Protein content of CD34+ hematopoietic stem and progenitor cells from the blood of people with myelofibrosis (1 to 369 of 4067)

Myelofibrosis is a myeloproliferative neoplasm in which a mutant blood stem cell clone, usually carrying a JAK2 or CALR driver mutation, drives scarring of the bone marrow and release of stem and progenitor cells into the circulation. Peripheral blood mononuclear cells from patients were thawed and CD34+ stem and progenitor cells were purified with magnetic beads before label-free DIA proteomics. Patients carrying CALR and JAK2 mutations are combined here.

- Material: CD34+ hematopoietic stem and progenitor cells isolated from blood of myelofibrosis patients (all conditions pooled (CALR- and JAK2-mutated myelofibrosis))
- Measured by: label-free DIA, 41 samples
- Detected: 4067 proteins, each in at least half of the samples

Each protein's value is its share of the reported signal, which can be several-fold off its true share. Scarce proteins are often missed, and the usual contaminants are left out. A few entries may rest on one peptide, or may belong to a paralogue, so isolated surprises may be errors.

Histone H4 (H4C1) [P62805]: 2%; Alpha-enolase (ENO1) [P06733]: 1.4%; Profilin-1 (PFN1) [P07737]: 1.2%; Myeloperoxidase (MPO) [P05164]: 0.84%; Peptidyl-prolyl cis-trans isomerase A (PPIA) [P62937]: 0.83%; Filamin-A (FLNA) [P21333]: 0.72%; Pyruvate kinase PKM (PKM) [P14618]: 0.54%; Myosin light polypeptide 6 (MYL6) [P60660]: 0.53%.
Glyceraldehyde-3-phosphate dehydrogenase (GAPDH) [P04406]: 0.52%; Cathepsin G (CTSG) [P08311]: 0.49%; ATP synthase F(1) complex subunit alpha, mitochondrial (ATP5F1A) [P25705]: 0.47%; Histone H1.5 (H1-5) [P16401]: 0.46%; Heterogeneous nuclear ribonucleoprotein K (HNRNPK) [P61978]: 0.43%; Annexin A1 (ANXA1) [P04083]: 0.43%; Protein S100-A9 (S100A9) [P06702]: 0.4%; Prothymosin alpha (PTMA) [P06454]: 0.39%.
Protein disulfide-isomerase A3 (PDIA3) [P30101]: 0.38%; Nucleolin (NCL) [P19338]: 0.37%; Rho GDP-dissociation inhibitor 2 (ARHGDIB) [P52566]: 0.37%; Lactotransferrin (LTF) [P02788]: 0.36%; Endoplasmic reticulum chaperone BiP (HSPA5) [P11021]: 0.35%; Vimentin (VIM) [P08670]: 0.34%; Myosin-9 (MYH9) [P35579]: 0.34%; Thioredoxin (TXN) [P10599]: 0.33%.
Macrophage migration inhibitory factor (MIF) [P14174]: 0.31%; Protein disulfide-isomerase (P4HB) [P07237]: 0.31%; Nucleophosmin (NPM1) [P06748]: 0.31%; ATP synthase F(1) complex subunit beta, mitochondrial (ATP5F1B) [P06576]: 0.31%; 60 kDa heat shock protein, mitochondrial (HSPD1) [P10809]: 0.31%; Thymosin beta-10 (TMSB10) [P63313]: 0.29%; Proteasome activator complex subunit 1 (PSME1) [Q06323]: 0.29%; 14-3-3 protein epsilon (YWHAE) [P62258]: 0.28%.
Fructose-bisphosphate aldolase A (ALDOA) [P04075]: 0.28%; Protein S100-A8 (S100A8) [P05109]: 0.28%; Phosphoglycerate kinase 1 (PGK1) [P00558]: 0.27%; Tubulin beta chain (TUBB) [P07437]: 0.27%; Activated RNA polymerase II transcriptional coactivator p15 (SUB1) [P53999]: 0.25%; Lysozyme C (LYZ) [P61626]: 0.24%; Cofilin-1 (CFL1) [P23528]: 0.24%; 10 kDa heat shock protein, mitochondrial (HSPE1) [P61604]: 0.24%.
Peptidyl-prolyl cis-trans isomerase B (PPIB) [P23284]: 0.24%; Transaldolase (TALDO1) [P37837]: 0.24%; H3-2: 0.23%; Moesin (MSN) [P26038]: 0.23%; Heat shock protein HSP 90-alpha (HSP90AA1) [P07900]: 0.23%; Coronin-1A (CORO1A) [P31146]: 0.22%; Elongation factor 2 (EEF2) [P13639]: 0.22%; Heat shock 70 kDa protein 6 (HSPA6) [P17066]: 0.22%.
Transgelin-2 (TAGLN2) [P37802]: 0.22%; Heat shock cognate 71 kDa protein (HSPA8) [P11142]: 0.21%; Lamin-B1 (LMNB1) [P20700]: 0.21%; 14-3-3 protein zeta/delta (YWHAZ) [P63104]: 0.21%; Triosephosphate isomerase (TPI1) [P60174]: 0.21%; Actin, alpha skeletal muscle (ACTA1) [P68133]: 0.21%; L-lactate dehydrogenase B chain (LDHB) [P07195]: 0.2%; Endoplasmin (HSP90B1) [P14625]: 0.2%.
Eukaryotic translation initiation factor 5A-1 (EIF5A) [P63241]: 0.2%; Heterogeneous nuclear ribonucleoprotein U (HNRNPU) [Q00839]: 0.2%; Catalase (CAT) [P04040]: 0.2%; Glutathione S-transferase P (GSTP1) [P09211]: 0.2%; Protein disulfide-isomerase A6 (PDIA6) [Q15084]: 0.19%; Tropomyosin alpha-4 chain (TPM4) [P67936]: 0.19%; Attractin-like protein 1 (ATRNL1) [Q5VV63]: 0.19%; Histone H1.4 (H1-4) [P10412]: 0.18%.
Transcription intermediary factor 1-beta (TRIM28) [Q13263]: 0.18%; Complement component 1 Q subcomponent-binding protein, mitochondrial (C1QBP) [Q07021]: 0.17%; Stomatin (STOM) [P27105]: 0.17%; Far upstream element-binding protein 2 (KHSRP) [Q92945]: 0.17%; Large ribosomal subunit protein P2 (RPLP2) [P05387]: 0.17%; Vinculin (VCL) [P18206]: 0.17%; Heterogeneous nuclear ribonucleoprotein D0 (HNRNPD) [Q14103]: 0.17%; Stress-70 protein, mitochondrial (HSPA9) [P38646]: 0.17%.
Plastin-2 (LCP1) [P13796]: 0.16%; 14-3-3 protein gamma (YWHAG) [P61981]: 0.16%; Apolipoprotein C-III (APOC3) [P02656]: 0.16%; High mobility group protein B2 (HMGB2) [P26583]: 0.16%; Myeloblastin (PRTN3) [P24158]: 0.16%; Chloride intracellular channel protein 1 (CLIC1) [O00299]: 0.16%; Poly [ADP-ribose] polymerase 1 (PARP1) [P09874]: 0.15%; Adapter SH3BGRL (SH3BGRL) [O75368]: 0.15%.
Calreticulin (CALR) [P27797]: 0.15%; Small ribosomal subunit protein uS3 (RPS3) [P23396]: 0.15%; Large ribosomal subunit protein eL18 (RPL18) [Q07020]: 0.15%; Glucosidase 2 subunit beta (PRKCSH) [P14314]: 0.15%; Acidic leucine-rich nuclear phosphoprotein 32 family member A (ANP32A) [P39687]: 0.15%; Costars family protein ABRACL (ABRACL) [Q9P1F3]: 0.15%; X-ray repair cross-complementing protein 6 (XRCC6) [P12956]: 0.15%; LIM and SH3 domain protein 1 (LASP1) [Q14847]: 0.14%.
Flavin-containing monooxygenase 1 (FMO1) [Q01740]: 0.14%; Core histone macro-H2A.1 (MACROH2A1) [O75367]: 0.14%; X-ray repair cross-complementing protein 5 (XRCC5) [P13010]: 0.14%; Neutrophil gelatinase-associated lipocalin (LCN2) [P80188]: 0.14%; Citrate synthase, mitochondrial (CS) [O75390]: 0.14%; 14-3-3 protein theta (YWHAQ) [P27348]: 0.14%; High mobility group protein B1 (HMGB1) [P09429]: 0.14%; Actin-related protein 3 (ACTR3) [P61158]: 0.14%.
L-lactate dehydrogenase A chain (LDHA) [P00338]: 0.14%; Heterochromatin protein 1-binding protein 3 (HP1BP3) [Q5SSJ5]: 0.13%; Adenylate kinase 2, mitochondrial (AK2) [P54819]: 0.13%; Isocitrate dehydrogenase [NADP], mitochondrial (IDH2) [P48735]: 0.13%; Phosphatidylethanolamine-binding protein 1 (PEBP1) [P30086]: 0.13%; Large ribosomal subunit protein eL6 (RPL6) [Q02878]: 0.13%; Fibrinogen gamma chain (FGG) [P02679]: 0.13%; Adenylyl cyclase-associated protein 1 (CAP1) [Q01518]: 0.13%.
POTE ankyrin domain family member F (POTEF) [A5A3E0]: 0.13%; Coiled-coil domain-containing protein 154 (CCDC154) [A6NI56]: 0.13%; Proliferation-associated protein 2G4 (PA2G4) [Q9UQ80]: 0.13%; Superoxide dismutase [Cu-Zn] (SOD1) [P00441]: 0.13%; Heterogeneous nuclear ribonucleoproteins A2/B1 (HNRNPA2B1) [P22626]: 0.13%; Cytochrome c oxidase subunit 2 (MT-CO2) [P00403]: 0.13%; Neuroblast differentiation-associated protein AHNAK (AHNAK) [Q09666]: 0.13%; T-complex protein 1 subunit theta (CCT8) [P50990]: 0.13%.
Heat shock protein HSP 90-beta (HSP90AB1) [P08238]: 0.13%; Transketolase (TKT) [P29401]: 0.13%; Coactosin-like protein (COTL1) [Q14019]: 0.13%; Heterogeneous nuclear ribonucleoprotein U-like protein 2 (HNRNPUL2) [Q1KMD3]: 0.13%; Nuclear autoantigenic sperm protein (NASP) [P49321]: 0.12%; Protein S100-A4 (S100A4) [P26447]: 0.12%; Small ribosomal subunit protein eS28 (RPS28) [P62857]: 0.12%; Fibrinogen beta chain (FGB) [P02675]: 0.12%.
Leukocyte elastase inhibitor (SERPINB1) [P30740]: 0.12%; Talin-1 (TLN1) [Q9Y490]: 0.12%; Heat shock protein HSP 90-alpha A2 (HSP90AA2P) [Q14568]: 0.12%; Alpha-actinin-2 (ACTN2) [P35609]: 0.12%; Prohibitin-2 (PHB2) [Q99623]: 0.11%; Rab GDP dissociation inhibitor beta (GDI2) [P50395]: 0.11%; 14-3-3 protein beta/alpha (YWHAB) [P31946]: 0.11%; Annexin A6 (ANXA6) [P08133]: 0.11%.
Bactericidal permeability-increasing protein (BPI) [P17213]: 0.11%; Rho GDP-dissociation inhibitor 1 (ARHGDIA) [P52565]: 0.11%; 6-phosphogluconate dehydrogenase, decarboxylating (PGD) [P52209]: 0.11%; Delta(3,5)-Delta(2,4)-dienoyl-CoA isomerase, mitochondrial (ECH1) [Q13011]: 0.11%; Rab-like protein 3 (RABL3) [Q5HYI8]: 0.11%; Actin-related protein 2 (ACTR2) [P61160]: 0.11%; Cathepsin D (CTSD) [P07339]: 0.11%; Coagulation factor XIII A chain (F13A1) [P00488]: 0.11%.
Small ribosomal subunit protein uS11 (RPS14) [P62263]: 0.11%; Sarcoplasmic/endoplasmic reticulum calcium ATPase 3 (ATP2A3) [Q93084]: 0.11%; Trifunctional enzyme subunit beta, mitochondrial (HADHB) [P55084]: 0.11%; Elongation factor 1-delta (EEF1D) [P29692]: 0.11%; Alpha-actinin-1 (ACTN1) [P12814]: 0.11%; NACA: 0.1%; Histone H1.0 (H1-0) [P07305]: 0.1%; Thioredoxin-dependent peroxide reductase, mitochondrial (PRDX3) [P30048]: 0.1%.
Lupus La protein (SSB) [P05455]: 0.1%; AP-3 complex subunit beta-2 (AP3B2) [Q13367]: 0.1%; Serine/arginine-rich splicing factor 1 (SRSF1) [Q07955]: 0.1%; Xin actin-binding repeat-containing protein 1 (XIRP1) [Q702N8]: 0.1%; Protein RCC2 (RCC2) [Q9P258]: 0.1%; Apolipoprotein A-I (APOA1) [P02647]: 0.1%; Bifunctional phosphoribosylaminoimidazole carboxylase/phosphoribosylaminoimidazole succinocarboxamide synthetase (PAICS) [P22234]: 0.1%; Aldehyde dehydrogenase 1A1 (ALDH1A1) [P00352]: 0.1%.
Heterogeneous nuclear ribonucleoprotein M (HNRNPM) [P52272]: 0.1%; TMPO: 0.1%; Glyoxalase domain-containing protein 4 (GLOD4) [Q9HC38]: 0.1%; Heterogeneous nuclear ribonucleoprotein R (HNRNPR) [O43390]: 0.1%; Ubiquitin-like protein NEDD8 (NEDD8) [Q15843]: 0.099%; ATP-dependent RNA helicase A (DHX9) [Q08211]: 0.098%; SH3 domain-binding glutamic acid-rich-like protein 3 (SH3BGRL3) [Q9H299]: 0.098%; Peroxiredoxin-6 (PRDX6) [P30041]: 0.098%.
DNA replication licensing factor MCM3 (MCM3) [P25205]: 0.098%; MAPK-interacting and spindle-stabilizing protein-like (MAPK1IP1L) [Q8NDC0]: 0.098%; DNA repair nuclease/redox regulator APEX1 (APEX1) [P27695]: 0.098%; Endoplasmic reticulum resident protein 44 (ERP44) [Q9BS26]: 0.098%; Adipocyte plasma membrane-associated protein (APMAP) [Q9HDC9]: 0.097%; PHB: 0.097%; Ubiquitin-conjugating enzyme E2 Q1 (UBE2Q1) [Q7Z7E8]: 0.097%; Aldo-keto reductase family 1 member A1 (AKR1A1) [P14550]: 0.096%.
Heterogeneous nuclear ribonucleoprotein A3 (HNRNPA3) [P51991]: 0.096%; Parkinson disease protein 7 (PARK7) [Q99497]: 0.096%; Myosin-14 (MYH14) [Q7Z406]: 0.095%; HLA class I histocompatibility antigen, A alpha chain (HLA-A) [P04439]: 0.095%; Calnexin (CANX) [P27824]: 0.095%; Cathelicidin antimicrobial peptide (CAMP) [P49913]: 0.095%; Proliferating cell nuclear antigen (PCNA) [P12004]: 0.095%; F-actin-capping protein subunit alpha-1 (CAPZA1) [P52907]: 0.094%.
Chromobox protein homolog 3 (CBX3) [Q13185]: 0.094%; Large ribosomal subunit protein eL31 (RPL31) [P62899]: 0.093%; NHP2-like protein 1 (SNU13) [P55769]: 0.093%; Aconitate hydratase, mitochondrial (ACO2) [Q99798]: 0.092%; Ubiquitin-like modifier-activating enzyme 1 (UBA1) [P22314]: 0.092%; Large ribosomal subunit protein uL23 (RPL23A) [P62750]: 0.092%; Actin-related protein 2/3 complex subunit 4 (ARPC4) [P59998]: 0.092%; Aldehyde dehydrogenase, mitochondrial (ALDH2) [P05091]: 0.091%.
Thrombospondin-1 (THBS1) [P07996]: 0.09%; Platelet basic protein (PPBP) [P02775]: 0.09%; Fermitin family homolog 3 (FERMT3) [Q86UX7]: 0.089%; T-complex protein 1 subunit delta (CCT4) [P50991]: 0.089%; Annexin A5 (ANXA5) [P08758]: 0.089%; Neutral alpha-glucosidase AB (GANAB) [Q14697]: 0.088%; Actin-related protein 2/3 complex subunit 3 (ARPC3) [O15145]: 0.086%; Receptor-type tyrosine-protein phosphatase C (PTPRC) [P08575]: 0.086%.
Peroxiredoxin-5, mitochondrial (PRDX5) [P30044]: 0.086%; Single-stranded DNA-binding protein, mitochondrial (SSBP1) [Q04837]: 0.085%; Malate dehydrogenase, cytoplasmic (MDH1) [P40925]: 0.085%; Myotrophin (MTPN) [P58546]: 0.085%; 14-3-3 protein eta (YWHAH) [Q04917]: 0.083%; Probable ATP-dependent RNA helicase DDX17 (DDX17) [Q92841]: 0.082%; Small ribosomal subunit protein uS4 (RPS9) [P46781]: 0.082%; Cytochrome c oxidase subunit 4 isoform 1, mitochondrial (COX4I1) [P13073]: 0.081%.
Leukotriene A-4 hydrolase (LTA4H) [P09960]: 0.081%; Elongation factor Tu, mitochondrial (TUFM) [P49411]: 0.08%; Interleukin enhancer-binding factor 3 (ILF3) [Q12906]: 0.08%; Platelet glycoprotein Ib beta chain (GP1BB) [P13224]: 0.08%; Small ribosomal subunit protein eS6 (RPS6) [P62753]: 0.08%; Protein-L-isoaspartate(D-aspartate) O-methyltransferase (PCMT1) [P22061]: 0.079%; ATP-dependent RNA helicase DHX15 (DHX15) [O43143]: 0.079%; Ras GTPase-activating-like protein IQGAP2 (IQGAP2) [Q13576]: 0.079%.
Serine/arginine-rich splicing factor 9 (SRSF9) [Q13242]: 0.079%; MICOS complex subunit MIC60 (IMMT) [Q16891]: 0.079%; Small nuclear ribonucleoprotein Sm D2 (SNRPD2) [P62316]: 0.078%; Heterogeneous nuclear ribonucleoprotein D-like (HNRNPDL) [O14979]: 0.078%; Aspartate aminotransferase, mitochondrial (GOT2) [P00505]: 0.078%; Thioredoxin-related transmembrane protein 1 (TMX1) [Q9H3N1]: 0.078%; Phospholipid-transporting ATPase VB (ATP10B) [O94823]: 0.078%; Peroxiredoxin-2 (PRDX2) [P32119]: 0.077%.
Poly(rC)-binding protein 1 (PCBP1) [Q15365]: 0.077%; Lamin-B2 (LMNB2) [Q03252]: 0.077%; Arylamine N-acetyltransferase 2 (NAT2) [P11245]: 0.076%; ATP synthase F(1) complex subunit delta, mitochondrial (ATP5F1D) [P30049]: 0.076%; Glutathione S-transferase kappa 1 (GSTK1) [Q9Y2Q3]: 0.076%; S-formylglutathione hydrolase (ESD) [P10768]: 0.076%; Heterogeneous nuclear ribonucleoprotein H3 (HNRNPH3) [P31942]: 0.076%; Polyadenylate-binding protein 1 (PABPC1) [P11940]: 0.075%.
Small ribosomal subunit protein eS19 (RPS19) [P39019]: 0.075%; Cytochrome c oxidase subunit 5B, mitochondrial (COX5B) [P10606]: 0.074%; RNA-binding protein 8A (RBM8A) [Q9Y5S9]: 0.074%; Matrin-3 (MATR3) [P43243]: 0.074%; Histone-binding protein RBBP4 (RBBP4) [Q09028]: 0.074%; T-complex protein 1 subunit zeta (CCT6A) [P40227]: 0.073%; Platelet endothelial cell adhesion molecule (PECAM1) [P16284]: 0.073%; Cytosolic non-specific dipeptidase (CNDP2) [Q96KP4]: 0.073%.
Cytochrome c oxidase subunit 7A2, mitochondrial (COX7A2) [P14406]: 0.073%; ATP synthase peripheral stalk subunit OSCP, mitochondrial (ATP5PO) [P48047]: 0.073%; Inorganic pyrophosphatase 2, mitochondrial (PPA2) [Q9H2U2]: 0.073%; Proteasome subunit beta type-1 (PSMB1) [P20618]: 0.072%; Sorcin (SRI) [P30626]: 0.072%; Dihydrolipoyl dehydrogenase, mitochondrial (DLD) [P09622]: 0.072%; Electron transfer flavoprotein subunit beta (ETFB) [P38117]: 0.072%; Peroxiredoxin-1 (PRDX1) [Q06830]: 0.072%.
Eukaryotic initiation factor 4A-III (EIF4A3) [P38919]: 0.072%; Non-selective voltage-gated ion channel VDAC1 (VDAC1) [P21796]: 0.072%; Splicing factor U2AF 65 kDa subunit (U2AF2) [P26368]: 0.072%; Ribonuclease inhibitor (RNH1) [P13489]: 0.072%; Low molecular weight phosphotyrosine protein phosphatase (ACP1) [P24666]: 0.071%; GTP-binding nuclear protein Ran (RAN) [P62826]: 0.071%; Splicing factor, proline- and glutamine-rich (SFPQ) [P23246]: 0.071%; ELAV-like protein 1 (ELAVL1) [Q15717]: 0.071%.
Far upstream element-binding protein 1 (FUBP1) [Q96AE4]: 0.071%; Small ribosomal subunit protein eS4, X isoform (RPS4X) [P62701]: 0.071%; Embigin (EMB) [Q6PCB8]: 0.071%; Barrier-to-autointegration factor (BANF1) [O75531]: 0.07%; Glutathione S-transferase omega-1 (GSTO1) [P78417]: 0.07%; Actin-related protein 2/3 complex subunit 1B (ARPC1B) [O15143]: 0.07%; Tubulin-specific chaperone A (TBCA) [O75347]: 0.07%; Heat shock 70 kDa protein 4 (HSPA4) [P34932]: 0.07%.
T-complex protein 1 subunit gamma (CCT3) [P49368]: 0.07%; Dolichyl-diphosphooligosaccharide--protein glycosyltransferase subunit 2 (RPN2) [P04844]: 0.07%; Fibrinogen alpha chain (FGA) [P02671]: 0.07%; Succinate dehydrogenase [ubiquinone] iron-sulfur subunit, mitochondrial (SDHB) [P21912]: 0.07%; Apoptosis inhibitor 5 (API5) [Q9BZZ5]: 0.07%; D-3-phosphoglycerate dehydrogenase (PHGDH) [O43175]: 0.069%; Large ribosomal subunit protein uL18 (RPL5) [P46777]: 0.069%; Hexokinase-1 (HK1) [P19367]: 0.069%.
Large ribosomal subunit protein uL15 (RPL27A) [P46776]: 0.069%; Bifunctional purine biosynthesis protein ATIC (ATIC) [P31939]: 0.069%; Heat shock protein beta-1 (HSPB1) [P04792]: 0.068%; Very long-chain specific acyl-CoA dehydrogenase, mitochondrial (ACADVL) [P49748]: 0.068%; Proteasome subunit alpha type-5 (PSMA5) [P28066]: 0.068%; Tyrosine-protein phosphatase non-receptor type 6 (PTPN6) [P29350]: 0.068%; Protein DEK (DEK) [P35659]: 0.068%; Annexin A11 (ANXA11) [P50995]: 0.068%.
Small ribosomal subunit protein uS10 (RPS20) [P60866]: 0.067%; Lymphocyte-specific protein 1 (LSP1) [P33241]: 0.067%; Cell division control protein 42 homolog (CDC42) [P60953]: 0.067%; Protein disulfide-isomerase A4 (PDIA4) [P13667]: 0.066%; Nucleosome assembly protein 1-like 4 (NAP1L4) [Q99733]: 0.066%; Nuclear pore complex protein Nup93 (NUP93) [Q8N1F7]: 0.066%; Heterogeneous nuclear ribonucleoprotein A0 (HNRNPA0) [Q13151]: 0.065%; Heterogeneous nuclear ribonucleoprotein F (HNRNPF) [P52597]: 0.065%.
Endoplasmic reticulum resident protein 29 (ERP29) [P30040]: 0.065%; Integrin beta-3 (ITGB3) [P05106]: 0.065%; Apoptosis-inducing factor 1, mitochondrial (AIFM1) [O95831]: 0.064%; RNA-splicing ligase RtcB homolog (RTCB) [Q9Y3I0]: 0.064%; Destrin (DSTN) [P60981]: 0.064%; Cytochrome c oxidase subunit 5A, mitochondrial (COX5A) [P20674]: 0.064%; PDZ and LIM domain protein 1 (PDLIM1) [O00151]: 0.063%; Proteasome activator complex subunit 2 (PSME2) [Q9UL46]: 0.063%.
Cathepsin S (CTSS) [P25774]: 0.063%; Acetyl-CoA acetyltransferase, mitochondrial (ACAT1) [P24752]: 0.063%; ATP synthase F(0) complex subunit e, mitochondrial (ATP5ME) [P56385]: 0.063%; Nuclear migration protein nudC (NUDC) [Q9Y266]: 0.063%; Cytochrome c oxidase copper chaperone (COX17) [Q14061]: 0.063%; N-acetylglucosamine-6-sulfatase (GNS) [P15586]: 0.063%; Extended synaptotagmin-1 (ESYT1) [Q9BSJ8]: 0.062%; Peroxiredoxin-4 (PRDX4) [Q13162]: 0.062%.
Proteasome subunit alpha type-4 (PSMA4) [P25789]: 0.062%; Mitogen-activated protein kinase 1 (MAPK1) [P28482]: 0.062%; Nucleosome assembly protein 1-like 1 (NAP1L1) [P55209]: 0.062%; Ragulator complex protein LAMTOR1 (LAMTOR1) [Q6IAA8]: 0.062%; Clathrin light chain A (CLTA) [P09496]: 0.061%; Serine/threonine-protein phosphatase PP1-alpha catalytic subunit (PPP1CA) [P62136]: 0.061%; Cytochrome b5 type B (CYB5B) [O43169]: 0.061%; Small ribosomal subunit protein eS21 (RPS21) [P63220]: 0.061%.
RuvB-like 1 (RUVBL1) [Q9Y265]: 0.061%; ATP synthase F(1) complex subunit gamma, mitochondrial (ATP5F1C) [P36542]: 0.061%; Zyxin (ZYX) [Q15942]: 0.061%; Staphylococcal nuclease domain-containing protein 1 (SND1) [Q7KZF4]: 0.06%; COX assembly mitochondrial protein homolog (CMC1) [Q7Z7K0]: 0.059%; Adenosylhomocysteinase (AHCY) [P23526]: 0.059%; Trifunctional enzyme subunit alpha, mitochondrial (HADHA) [P40939]: 0.059%; DnaJ homolog subfamily B member 11 (DNAJB11) [Q9UBS4]: 0.059%.
Pyruvate dehydrogenase E1 component subunit alpha, somatic form, mitochondrial (PDHA1) [P08559]: 0.059%; Synaptophysin-like protein 1 (SYPL1) [Q16563]: 0.059%; 2,4-dienoyl-CoA reductase [(3E)-enoyl-CoA-producing], mitochondrial (DECR1) [Q16698]: 0.059%; Aspartate--tRNA ligase, cytoplasmic (DARS1) [P14868]: 0.059%; Large ribosomal subunit protein uL10 (RPLP0) [P05388]: 0.058%; CD63 antigen (CD63) [P08962]: 0.058%; Ficolin-1 (FCN1) [O00602]: 0.058%; Protein canopy homolog 2 (CNPY2) [Q9Y2B0]: 0.058%.
4-trimethylaminobutyraldehyde dehydrogenase (ALDH9A1) [P49189]: 0.058%; Splicing factor 3B subunit 3 (SF3B3) [Q15393]: 0.058%; Ras-related protein Rab-7a (RAB7A) [P51149]: 0.058%; Eukaryotic translation initiation factor 3 subunit J (EIF3J) [O75822]: 0.057%; Annexin A4 (ANXA4) [P09525]: 0.057%; Transitional endoplasmic reticulum ATPase (VCP) [P55072]: 0.057%; Bridging integrator 2 (BIN2) [Q9UBW5]: 0.057%; Replication protein A 14 kDa subunit (RPA3) [P35244]: 0.057%.
Alpha-soluble NSF attachment protein (NAPA) [P54920]: 0.057%; Endoplasmic reticulum aminopeptidase 1 (ERAP1) [Q9NZ08]: 0.057%; Malate dehydrogenase, mitochondrial (MDH2) [P40926]: 0.057%; Phosphopentomutase (PGM2) [Q96G03]: 0.057%; Macrophage-capping protein (CAPG) [P40121]: 0.056%; Dolichyl-diphosphooligosaccharide--protein glycosyltransferase subunit 1 (RPN1) [P04843]: 0.056%; Cytochrome c oxidase subunit NDUFA4 (NDUFA4) [O00483]: 0.056%; Electron transfer flavoprotein subunit alpha, mitochondrial (ETFA) [P13804]: 0.056%.
Putative protein-lysine deacylase ABHD14B (ABHD14B) [Q96IU4]: 0.056%; Dolichyl-diphosphooligosaccharide--protein glycosyltransferase 48 kDa subunit (DDOST) [P39656]: 0.056%; Large ribosomal subunit protein uL2 (RPL8) [P62917]: 0.056%; Vesicle-associated membrane protein 8 (VAMP8) [Q9BV40]: 0.056%; Purine nucleoside phosphorylase (PNP) [P00491]: 0.056%; Glia maturation factor gamma (GMFG) [O60234]: 0.056%; Non-histone chromosomal protein HMG-14 (HMGN1) [P05114]: 0.055%; Apoptosis-associated speck-like protein containing a CARD (PYCARD) [Q9ULZ3]: 0.055%.
Crk-like protein (CRKL) [P46109]: 0.055%; Nucleolar protein 56 (NOP56) [O00567]: 0.055%; Ran-specific GTPase-activating protein (RANBP1) [P43487]: 0.055%; Hypoxia up-regulated protein 1 (HYOU1) [Q9Y4L1]: 0.055%; Heterogeneous nuclear ribonucleoprotein Q (SYNCRIP) [O60506]: 0.055%; POTE ankyrin domain family member J (POTEJ) [P0CG39]: 0.054%; Stomatin-like protein 2, mitochondrial (STOML2) [Q9UJZ1]: 0.054%; T-complex protein 1 subunit zeta-2 (CCT6B) [Q92526]: 0.054%.
Centrosomal protein of 135 kDa (CEP135) [Q66GS9]: 0.054%; Large ribosomal subunit protein uL4 (RPL4) [P36578]: 0.054%; Small ribosomal subunit protein eS10 (RPS10) [P46783]: 0.054%; Ubiquitin carboxyl-terminal hydrolase 5 (USP5) [P45974]: 0.054%; Small ribosomal subunit protein eS27 (RPS27) [P42677]: 0.054%; GTP:AMP phosphotransferase AK3, mitochondrial (AK3) [Q9UIJ7]: 0.054%; 26S proteasome regulatory subunit 6A (PSMC3) [P17980]: 0.054%; THO complex subunit 4 (ALYREF) [Q86V81]: 0.054%.
Stress-induced-phosphoprotein 1 (STIP1) [P31948]: 0.054%; Cell adhesion molecule CEACAM8 (CEACAM8) [P31997]: 0.053%; Annexin A7 (ANXA7) [P20073]: 0.053%; Heterogeneous nuclear ribonucleoproteins C1/C2 (HNRNPC) [P07910]: 0.053%; Splicing factor 3B subunit 2 (SF3B2) [Q13435]: 0.053%; MyoD family inhibitor domain-containing protein 2 (MDFIC2) [A0A1B0GVS7]: 0.053%; Interleukin enhancer-binding factor 2 (ILF2) [Q12905]: 0.053%; DNA replication licensing factor MCM2 (MCM2) [P49736]: 0.053%.
HLA class II histocompatibility antigen gamma chain (CD74) [P04233]: 0.053%.

Alongside abundant glycolytic enzymes, cytoskeletal proteins and histones, the list carries primary granule proteins such as myeloperoxidase, cathepsin G and lysozyme, which are made by progenitors already committed to the granulocyte lineage, common among circulating CD34+ cells in myelofibrosis. Lactotransferrin and S100A8/A9 are made later, in maturing and mature neutrophils and monocytes, so their high rank suggests the preparation carries contaminating mature myeloid cells. Values are each protein's share of total signal, not amounts.